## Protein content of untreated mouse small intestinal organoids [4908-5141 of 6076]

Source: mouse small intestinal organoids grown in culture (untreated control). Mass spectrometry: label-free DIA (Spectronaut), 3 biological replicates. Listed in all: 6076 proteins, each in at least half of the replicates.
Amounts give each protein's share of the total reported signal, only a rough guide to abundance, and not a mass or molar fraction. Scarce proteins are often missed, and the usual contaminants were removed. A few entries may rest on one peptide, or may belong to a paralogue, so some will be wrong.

4908. Ppp2cb – Serine/threonine-protein phosphatase 2A catalytic subunit beta isoform; 15 ppm
4909. Usp8 – Ubiquitin carboxyl-terminal hydrolase 8; 15 ppm
4910. Zc3h13 – Zinc finger CCCH domain-containing protein 13; 15 ppm
4911. Esrra – Steroid hormone receptor ERR1; 15 ppm
4912. Ccdc137 – Coiled-coil domain-containing protein 137; 15 ppm
4913. Nsmce3 – Non-structural maintenance of chromosomes element 3 homolog; 15 ppm
4914. Plaat3 – Phospholipase A and acyltransferase 3; 15 ppm
4915. Dop1b – Protein DOP1B; 15 ppm
4916. Lipg – Endothelial lipase; 15 ppm, found in 2 of 3
4917. Uxs1 – UDP-glucuronic acid decarboxylase 1; 15 ppm
4918. Ino80 – Chromatin-remodeling ATPase INO80; 15 ppm
4919. Znf280c – Zinc finger protein 280C; 15 ppm
4920. Pik3ca – Phosphatidylinositol 4,5-bisphosphate 3-kinase catalytic subunit alpha isoform; 15 ppm
4921. Odr4 – Protein odr-4 homolog; 15 ppm
4922. Cbl – E3 ubiquitin-protein ligase CBL; 15 ppm
4923. Tmem59 – Transmembrane protein 59; 15 ppm
4924. Vim – Vimentin; 15 ppm
4925. Tmem209 – Transmembrane protein 209; 15 ppm
4926. Arid5b – AT-rich interactive domain-containing protein 5B; 15 ppm
4927. Muc4 – Mucin-4; 15 ppm
4928. Hpgd – 15-hydroxyprostaglandin dehydrogenase [NAD(+)]; 15 ppm
4929. Cdc42ep4 – Cdc42 effector protein 4; 15 ppm
4930. Nabp2 – SOSS complex subunit B1; 15 ppm
4931. Ksr1 – Kinase suppressor of Ras 1; 15 ppm
4932. Slc26a3 – Chloride anion exchanger; 15 ppm
4933. Fn1 – Fibronectin; 15 ppm
4934. Gcfc2 – Intron Large complex component GCFC2; 15 ppm
4935. Tmc1 – Transmembrane channel-like protein 1; 15 ppm
4936. Mgat1 – Alpha-1,3-mannosyl-glycoprotein 2-beta-N-acetylglucosaminyltransferase; 15 ppm
4937. Lmf1 – Lipase maturation factor 1; 15 ppm
4938. Kti12 – Protein KTI12 homolog; 15 ppm
4939. Tatdn1 – Deoxyribonuclease TATDN1; 15 ppm
4940. Nars2 – Asparaginyl-tRNA synthetase; 14 ppm
4941. Zfand1 – AN1-type zinc finger protein 1; 14 ppm
4942. Kifbp – KIF-binding protein; 14 ppm
4943. Khnyn – Protein KHNYN; 14 ppm
4944. Rpusd3 – Mitochondrial mRNA pseudouridine synthase Rpusd3; 14 ppm
4945. Erlec1 – Endoplasmic reticulum lectin 1; 14 ppm
4946. Agfg2 – Arf-GAP domain and FG repeat-containing protein 2; 14 ppm
4947. Prr14 – Proline-rich protein 14; 14 ppm
4948. Fam210b – Protein FAM210B, mitochondrial; 14 ppm
4949. Zbtb7b – Zinc finger and BTB domain-containing protein 7B; 14 ppm
4950. Pi4k2a – Phosphatidylinositol 4-kinase type 2-alpha; 14 ppm
4951. Jakmip1 – Janus kinase and microtubule-interacting protein 1; 14 ppm
4952. Prkag2 – 5'-AMP-activated protein kinase subunit gamma-2; 14 ppm
4953. Mafg – Transcription factor MafG; 14 ppm
4954. Ece1 – Endothelin-converting enzyme 1; 14 ppm
4955. Zfpm1 – Zinc finger protein ZFPM1; 14 ppm
4956. Atxn3 – Ataxin-3; 14 ppm
4957. P3h1 – Prolyl 3-hydroxylase 1; 14 ppm
4958. Dock5 – Dedicator of cytokinesis protein 5; 14 ppm
4959. Sh2b1 – SH2B adapter protein 1; 14 ppm
4960. Neo1 – Neogenin; 14 ppm
4961. Alkbh7 – Alpha-ketoglutarate-dependent dioxygenase alkB homolog 7, mitochondrial; 14 ppm
4962. Tmem35b – Transmembrane protein 35B; 14 ppm
4963. Xxylt1 – Xyloside xylosyltransferase 1; 14 ppm
4964. Golga5 – Golgin subfamily A member 5; 14 ppm
4965. Q8BGC1 – UPF0489 protein C5orf22 homolog; 14 ppm
4966. Camk2b – Calcium/calmodulin-dependent protein kinase type II subunit beta; 14 ppm
4967. Ctdsp1 – Carboxy-terminal domain RNA polymerase II polypeptide A small phosphatase 1; 14 ppm, found in 2 of 3
4968. Bloc1s1 – Biogenesis of lysosome-related organelles complex 1 subunit 1; 14 ppm
4969. Ythdc2 – 3'-5' RNA helicase YTHDC2; 14 ppm
4970. Cog2 – Conserved oligomeric Golgi complex subunit 2; 14 ppm
4971. Smpdl3a – Cyclic GMP-AMP phosphodiesterase SMPDL3A; 14 ppm
4972. Phf14 – PHD finger protein 14; 14 ppm
4973. Mbd1 – Methyl-CpG-binding domain protein 1; 14 ppm
4974. Lgr4 – Leucine-rich repeat-containing G-protein coupled receptor 4; 14 ppm
4975. Nmi – N-myc-interactor; 14 ppm
4976. Nedd4l – E3 ubiquitin-protein ligase NEDD4-like; 14 ppm
4977. C2cd2l – Phospholipid transfer protein C2CD2L; 14 ppm
4978. Dennd6a – Protein DENND6A; 14 ppm
4979. Pex11a – Peroxisomal membrane protein 11A; 14 ppm
4980. Ttc33 – Tetratricopeptide repeat protein 33; 14 ppm
4981. Tbc1d1 – TBC1 domain family member 1; 14 ppm
4982. Kif20a – Kinesin-like protein KIF20A; 14 ppm
4983. Rfx1 – MHC class II regulatory factor RFX1; 14 ppm
4984. Hacl1 – 2-hydroxyacyl-CoA lyase 1; 14 ppm
4985. Mterf3 – Transcription termination factor 3, mitochondrial; 14 ppm
4986. Itsn1 – Intersectin-1; 14 ppm
4987. Slc30a5 – Proton-coupled zinc antiporter SLC30A5; 14 ppm
4988. Hmbox1 – Homeobox-containing protein 1; 14 ppm
4989. Med21 – Mediator of RNA polymerase II transcription subunit 21; 14 ppm
4990. Fanci – Fanconi anemia group I protein homolog; 14 ppm
4991. Lrp6 – Low-density lipoprotein receptor-related protein 6; 14 ppm, found in 2 of 3
4992. Dxo – Decapping and exoribonuclease protein; 14 ppm, found in 2 of 3
4993. Fsd1l – FSD1-like protein; 14 ppm
4994. Abhd10 – Palmitoyl-protein thioesterase ABHD10, mitochondrial; 14 ppm
4995. Nherf4 – Na(+)/H(+) exchange regulatory cofactor NHE-RF4; 14 ppm
4996. Rcc1l – RCC1-like G exchanging factor-like protein; 14 ppm
4997. Lurap1l – Leucine rich adaptor protein 1-like; 14 ppm
4998. Tubg1 – Tubulin gamma-1 chain; 14 ppm
4999. Kmt2a – Histone-lysine N-methyltransferase 2A; 14 ppm
5000. Spc24 – Kinetochore protein Spc24; 14 ppm
5001. Tmf1 – TATA element modulatory factor; 14 ppm
5002. Adam17 – Disintegrin and metalloproteinase domain-containing protein 17; 14 ppm
5003. Vgll4 – Transcription cofactor vestigial-like protein 4; 14 ppm
5004. Jtb – Protein JTB; 14 ppm
5005. Sdf2 – Stromal cell-derived factor 2; 14 ppm
5006. Rassf6 – Ras association domain-containing protein 6; 14 ppm, found in 2 of 3
5007. Cnpy3 – Protein canopy homolog 3; 14 ppm
5008. Slc1a3 – Excitatory amino acid transporter 1; 14 ppm
5009. Tubgcp3 – Gamma-tubulin complex component 3; 14 ppm
5010. Prpf39 – Pre-mRNA-processing factor 39; 14 ppm
5011. Galc – Galactocerebrosidase; 14 ppm
5012. Polr1g – DNA-directed RNA polymerase I subunit RPA34; 14 ppm
5013. Med12 – Mediator of RNA polymerase II transcription subunit 12; 14 ppm
5014. Pcsk1 – Neuroendocrine convertase 1; 14 ppm
5015. H2-Q10 – H-2 class I histocompatibility antigen, Q10 alpha chain; 14 ppm
5016. Usp34 – Ubiquitin carboxyl-terminal hydrolase 34; 14 ppm
5017. Tacc2 – Transforming acidic coiled-coil-containing protein 2; 14 ppm
5018. Ogfr – Opioid growth factor receptor; 14 ppm
5019. Fzd5 – Frizzled-5; 14 ppm
5020. Fchsd2 – F-BAR and double SH3 domains protein 2; 14 ppm
5021. Agap1 – Arf-GAP with GTPase, ANK repeat and PH domain-containing protein 1; 14 ppm
5022. Ankrd22 – Ankyrin repeat domain-containing protein 22; 14 ppm, found in 2 of 3
5023. Sirt6 – NAD-dependent protein deacylase sirtuin-6; 14 ppm
5024. Tom1l2 – TOM1-like protein 2; 14 ppm
5025. Mbnl2 – Muscleblind-like protein 2; 14 ppm
5026. Polr3e – DNA-directed RNA polymerase III subunit RPC5; 14 ppm
5027. Zer1 – Protein zer-1 homolog; 14 ppm
5028. Grk2 – Beta-adrenergic receptor kinase 1; 14 ppm
5029. Reg3a – Regenerating islet-derived protein 3-alpha; 14 ppm
5030. Pheta1 – Sesquipedalian-1; 14 ppm
5031. Dmap1 – DNA methyltransferase 1-associated protein 1; 14 ppm
5032. Aebp2 – Zinc finger protein AEBP2; 14 ppm
5033. Ttc5 – Tetratricopeptide repeat protein 5; 14 ppm
5034. Rsrc2 – Arginine/serine-rich coiled-coil protein 2; 14 ppm
5035. Telo2 – Telomere length regulation protein TEL2 homolog; 14 ppm
5036. Zfyve19 – Abscission/NoCut checkpoint regulator; 14 ppm
5037. Ctdspl2 – CTD small phosphatase-like protein 2; 14 ppm
5038. Pik3c3 – Phosphatidylinositol 3-kinase catalytic subunit type 3; 14 ppm
5039. Rnf7 – RING-box protein 2; 14 ppm
5040. Slc39a14 – Metal cation symporter ZIP14; 14 ppm
5041. Ptbp2 – Polypyrimidine tract-binding protein 2; 14 ppm
5042. Armt1 – Damage-control phosphatase ARMT1; 14 ppm
5043. Mlh1 – DNA mismatch repair protein Mlh1; 14 ppm
5044. Pla2g12a – Group XIIA secretory phospholipase A2; 14 ppm
5045. Sdhaf4 – Succinate dehydrogenase assembly factor 4, mitochondrial; 14 ppm
5046. Brd3 – Bromodomain-containing protein 3; 13 ppm
5047. Sipa1l1 – Signal-induced proliferation-associated 1-like protein 1; 13 ppm
5048. Tgoln1 – Trans-Golgi network integral membrane protein 1; 13 ppm
5049. Tln2 – Talin-2; 13 ppm
5050. Pgm2l1 – Glucose 1,6-bisphosphate synthase; 13 ppm
5051. Lrch3 – DISP complex protein LRCH3; 13 ppm
5052. Tcf25 – Ribosome quality control complex subunit TCF25; 13 ppm
5053. Gemin6 – Gem-associated protein 6; 13 ppm
5054. Ttc19 – Tetratricopeptide repeat protein 19, mitochondrial; 13 ppm
5055. Acvr1b – Activin receptor type-1B; 13 ppm
5056. Fpgs – Folylpolyglutamate synthase, mitochondrial; 13 ppm
5057. Cebpb – CCAAT/enhancer-binding protein beta; 13 ppm
5058. Morf4l2 – Mortality factor 4-like protein 2; 13 ppm
5059. Ccdc186 – Coiled-coil domain-containing protein 186; 13 ppm
5060. Mterf2 – Transcription termination factor 2, mitochondrial; 13 ppm
5061. Mlst8 – Target of rapamycin complex subunit LST8; 13 ppm
5062. Cenpq – Centromere protein Q; 13 ppm
5063. Slc25a42 – Mitochondrial coenzyme A transporter SLC25A42; 13 ppm
5064. Ca8 – Carbonic anhydrase-related protein; 13 ppm
5065. Acot4 – Peroxisomal succinyl-coenzyme A thioesterase; 13 ppm
5066. Snap47 – Synaptosomal-associated protein 47; 13 ppm
5067. Knop1 – Lysine-rich nucleolar protein 1; 13 ppm
5068. Cfh – Complement factor H; 13 ppm
5069. Cyth2 – Cytohesin-2; 13 ppm
5070. Rab43 – Ras-related protein Rab-43; 13 ppm
5071. Q5EBG8 – Uncharacterized protein C1orf50 homolog; 13 ppm
5072. mt-Co3 – Cytochrome c oxidase subunit 3; 13 ppm
5073. Magi1 – Membrane-associated guanylate kinase, WW and PDZ domain-containing protein 1; 13 ppm
5074. Tprg1l – Tumor protein p63-regulated gene 1-like protein; 13 ppm
5075. Trappc11 – Trafficking protein particle complex subunit 11; 13 ppm
5076. Tmem186 – Transmembrane protein 186; 13 ppm
5077. Sbf1 – Myotubularin-related protein 5; 13 ppm
5078. Med25 – Mediator of RNA polymerase II transcription subunit 25; 13 ppm
5079. Ccdc90b – Coiled-coil domain-containing protein 90B, mitochondrial; 13 ppm
5080. Cops7b – COP9 signalosome complex subunit 7b; 13 ppm
5081. Acap2 – Arf-GAP with coiled-coil, ANK repeat and PH domain-containing protein 2; 13 ppm
5082. Ube2j2 – Ubiquitin-conjugating enzyme E2 J2; 13 ppm
5083. Ect2 – Protein ECT2; 13 ppm
5084. Ssbp2/Ssbp3 – Single-stranded DNA-binding protein 2; 13 ppm
5085. Uri1 – Unconventional prefoldin RPB5 interactor; 13 ppm
5086. Ormdl1 – ORM1-like protein 1; 13 ppm
5087. Dpp8 – Dipeptidyl peptidase 8; 13 ppm
5088. Arhgef2 – Rho guanine nucleotide exchange factor 2; 13 ppm
5089. Pcsk5 – Proprotein convertase subtilisin/kexin type 5; 13 ppm
5090. Washc3 – WASH complex subunit 3; 13 ppm
5091. Shisa6 – Protein shisa-6; 13 ppm
5092. Katna1 – Katanin p60 ATPase-containing subunit A1; 13 ppm
5093. Cnot4 – CCR4-NOT transcription complex subunit 4; 13 ppm
5094. Ube3b – Ubiquitin-protein ligase E3B; 13 ppm
5095. Epn2 – Epsin-2; 13 ppm
5096. F13a1 – Coagulation factor XIII A chain; 13 ppm
5097. Raf1 – RAF proto-oncogene serine/threonine-protein kinase; 13 ppm
5098. Uqcc5 – Ubiquinol-cytochrome c reductase complex assembly factor 5; 13 ppm
5099. Golt1a – Vesicle transport protein GOT1A; 13 ppm
5100. Top3b – DNA topoisomerase 3-beta-1; 13 ppm
5101. Serpinb5 – Serpin B5; 13 ppm
5102. Nbn – Nibrin; 13 ppm
5103. Aqp4 – Aquaporin-4; 13 ppm
5104. Ube2f – NEDD8-conjugating enzyme UBE2F; 13 ppm
5105. Strn3 – Striatin-3; 13 ppm
5106. Naa38 – N-alpha-acetyltransferase 38, NatC auxiliary subunit; 13 ppm
5107. Mtmr9 – Myotubularin-related protein 9; 13 ppm
5108. Gtpbp6 – Putative GTP-binding protein 6; 13 ppm
5109. Kmt5a – N-lysine methyltransferase KMT5A; 13 ppm
5110. Klc2 – Kinesin light chain 2; 13 ppm
5111. Higd2a – HIG1 domain family member 2A; 13 ppm
5112. Ror2 – Tyrosine-protein kinase transmembrane receptor ROR2; 13 ppm
5113. Elp4 – Elongator complex protein 4; 13 ppm
5114. Sap30 – Histone deacetylase complex subunit SAP30; 13 ppm
5115. Rab3ip – Rab-3A-interacting protein; 13 ppm
5116. Yju2 – Splicing factor YJU2; 13 ppm
5117. Espn – Espin; 13 ppm
5118. Rap2a – Ras-related protein Rap-2a; 13 ppm
5119. Trim32 – E3 ubiquitin-protein ligase TRIM32; 13 ppm
5120. Esrp2 – Epithelial splicing regulatory protein 2; 13 ppm
5121. Bag3 – BAG family molecular chaperone regulator 3; 13 ppm
5122. Fastkd5 – FAST kinase domain-containing protein 5, mitochondrial; 13 ppm
5123. Prr15l – Proline-rich protein 15-like protein; 13 ppm
5124. Alg6 – Dolichyl pyrophosphate Man9GlcNAc2 alpha-1,3-glucosyltransferase; 13 ppm
5125. Homer2 – Homer protein homolog 2; 13 ppm
5126. Lgr5 – Leucine-rich repeat-containing G-protein coupled receptor 5; 13 ppm
5127. Ptpn18 – Tyrosine-protein phosphatase non-receptor type 18; 13 ppm
5128. Mapkapk3 – MAP kinase-activated protein kinase 3; 13 ppm
5129. Tcn2 – Transcobalamin-2; 13 ppm
5130. Cimip4 – Ciliary microtubule inner protein 4; 13 ppm, found in 2 of 3
5131. Ggct – Gamma-glutamylcyclotransferase; 13 ppm
5132. Clcc1 – Chloride channel CLIC-like protein 1; 13 ppm
5133. Nsd2 – Histone-lysine N-methyltransferase NSD2; 13 ppm
5134. Slc7a6 – Y+L amino acid transporter 2; 13 ppm
5135. Lamb2 – Laminin subunit beta-2; 13 ppm
5136. Tdrd7 – Tudor domain-containing protein 7; 13 ppm
5137. Ahdc1 – Transcription factor Gibbin; 13 ppm
5138. Epha2 – Ephrin type-A receptor 2; 13 ppm
5139. Ankh – Mineralization regulator ANKH; 13 ppm
5140. Rabep1 – Rab GTPase-binding effector protein 1; 13 ppm
5141. Cog8 – Conserved oligomeric Golgi complex subunit 8; 13 ppm